**BCAL1659 (Ribose transport system, permease protein) in Burkholderia cenocepacia [B4E8T2]**

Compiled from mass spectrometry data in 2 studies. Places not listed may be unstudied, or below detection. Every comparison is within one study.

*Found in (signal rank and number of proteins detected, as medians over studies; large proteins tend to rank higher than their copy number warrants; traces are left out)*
cultured cells | no. 1400 of 2200 (2 studies, 1300 to 1500)

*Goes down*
pglL deletion vs wild type — Burkholderia cenocepacia K56-2 whole cells grown in LB — 2.4-fold (n=5)
OGC deletion vs wild type — Burkholderia cenocepacia K56-2 whole cells grown in LB — 2.4-fold (n=5)
pglL and OGC double deletion vs wild type — Burkholderia cenocepacia K56-2 whole cells grown in LB — 2-fold (n=5)